**Equus caballus Thymosin beta-4 (TMSB4)**

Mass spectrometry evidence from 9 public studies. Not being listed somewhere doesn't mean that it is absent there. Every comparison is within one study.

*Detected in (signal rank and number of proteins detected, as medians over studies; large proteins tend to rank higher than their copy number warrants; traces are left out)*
deep digital flexor tendon; no. 150 of 3900 (1 study)
common digital extensor tendon; no. 170 of 3800 (1 study)
blood serum; no. 34 of 66 (1 study)
superficial digital flexor tendon; no. 350 of 4600 (1 study)
synovial fluid; no. 69 of 170 (1 study)
left atrium; no. 330 of 3100 (1 study)
uterine fluid; no. 120 of 360 (1 study)
right atrium; no. 360 of 3000 (1 study)
left ventricle; no. 410 of 2700 (1 study)
endometrium; no. 490 of 2000 (1 study)
articular cartilage; no. 870 of 3000 (1 study)
myofibroblasts; no. 1500 of 3200 (1 study)

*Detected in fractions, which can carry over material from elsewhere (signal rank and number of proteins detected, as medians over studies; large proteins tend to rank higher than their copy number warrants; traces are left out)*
superficial digital flexor tendon, fascicles; no. 68 of 230 (1 study)

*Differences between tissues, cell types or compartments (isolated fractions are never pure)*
superficial digital flexor tendon vs common digital extensor tendon, in Equus caballus: 1.7-fold lower (n=19)